Pttg1ip, Pituitary tumor-transforming gene 1 protein-interacting protein, Rattus norvegicus

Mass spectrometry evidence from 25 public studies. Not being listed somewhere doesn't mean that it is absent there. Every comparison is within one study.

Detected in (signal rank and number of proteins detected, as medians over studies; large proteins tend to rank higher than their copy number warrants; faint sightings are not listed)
bone marrow mesenchymal stromal cells	no. 97 of 7300 (1 study)
blood	no. 440 of 1400 (1 study)
urine	no. 540 of 1900 (1 study)
atrial cardiomyocytes	no. 910 of 4400 (1 study)
submandibular gland	no. 1100 of 4700 (1 study)
NR8383 cells	no. 1400 of 6000 (1 study)
trigeminal ganglion	no. 1800 of 4800 (1 study)
oligodendrocyte precursor cells	no. 1700 of 3400 (1 study)
cardiac fibroblasts	no. 1600 of 2800 (1 study)
cardiomyocyte-neuron co-culture	no. 1500 of 2500 (1 study)
kidney tubules	no. 2400 of 5900 (1 study)
glomerulus	no. 2800 of 6200 (1 study)
INS-1E cells	no. 3700 of 10000 (1 study)
heart	no. 3000 of 5500 (2 studies, 1800 to 4100)
spinal cord	no. 2800 of 4900 (3 studies, 950 to 3300)
medial prefrontal cortex	no. 3100 of 4500 (1 study)
INS-1 cells	no. 3300 of 5000 (1 study)
neurointermediate lobe of pituitary	no. 4000 of 7400 (2 studies, 3000 to 5000)

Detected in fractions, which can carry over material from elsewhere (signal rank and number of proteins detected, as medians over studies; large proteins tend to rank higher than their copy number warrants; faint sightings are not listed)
L6 myoblasts, membranes	no. 1300 of 6200 (1 study)
INS-1E cells, membranes	no. 2400 of 9300 (1 study)

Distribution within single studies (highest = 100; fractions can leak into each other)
fractions of INS-1E cells: membranes 100, whole 52, nucleus 14, cytoplasm 2

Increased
NHE6 knockout vs wild type [hippocampus of young (1.5-month-old) male rats]: 1.3× (n=7)
NHE6 knockout vs wild type [hippocampus of 8.5-month-old male rats]: 1.4× (n=7)
3D spheroid culture vs 2D monolayer culture [primary cells from DMBA-induced mammary tumours of female Wistar rats, expanded in culture]: 2.5× (n=5)

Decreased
3 days of differentiation vs undifferentiated myoblasts [membrane-enriched fraction of rat L6 myoblast cell line differentiated into myotubes]: 1.5× (n=3)
7-day myotubes vs undifferentiated myoblasts [membrane-enriched fraction of rat L6 myoblast cell line differentiated into myotubes]: 1.4× (n=3)

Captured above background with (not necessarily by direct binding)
UV crosslinking vs no UV, after pacSph labelling [streptavidin pull-downs of pacSph-labelled sphingolipid-protein complexes from Sgpl1-knockout rat Ins1E cells]: 12× (n=4, technical repeats)

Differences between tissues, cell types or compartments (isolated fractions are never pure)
cardiac fibroblasts vs cardiomyocytes [Rattus norvegicus]: 2.3× higher (n=3)
cytoplasm vs total lysate [Rattus norvegicus INS-1E cells]: 35× lower (n=3)
nucleus vs total lysate [Rattus norvegicus INS-1E cells]: 3.8× lower (n=3)